# MSMEG_6929 Integral membrane protein MviN, putative in Mycolicibacterium smegmatis

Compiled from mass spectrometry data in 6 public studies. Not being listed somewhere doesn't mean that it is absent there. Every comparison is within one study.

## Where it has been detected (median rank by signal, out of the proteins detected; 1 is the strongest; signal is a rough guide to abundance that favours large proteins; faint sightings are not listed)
* cultured cells | #1200 of 3200 (6 studies, 270 to 2000)

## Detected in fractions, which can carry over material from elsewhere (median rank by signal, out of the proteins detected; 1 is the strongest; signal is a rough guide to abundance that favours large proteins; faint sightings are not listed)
* cultured cells, ribosomes | #590 of 3100 (1 study)

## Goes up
* Mycolicibacterium smegmatis mc2155 altRP operon deletion mutant cultures vs Mycolicibacterium smegmatis mc2155 wild-type cultures | ΔaltRP mutant vs wild type, both zinc-limited | 4.9x (n=3)
* Mycolicibacterium smegmatis MC2 155 cultures grown in 7H9 medium | heat shock 45 °C for 3 h vs 37 °C, wild type | 1.6x (n=3)
* ribosomes purified by sucrose cushion from Mycolicibacterium smegmatis mc2155 cultured in Sauton's medium without zinc supplementation | ΔaltRP deletion vs ΔaltRP complemented with the altRP operon, zinc-limited | 1.8x (n=5)

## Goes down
* Mycolicibacterium smegmatis mc2155 altRP deletion mutant complemented with altRP in trans cultures vs Mycolicibacterium smegmatis mc2155 altRP operon deletion mutant cultures | altRP complement vs ΔaltRP mutant, both zinc-limited | 3.8x (n=3)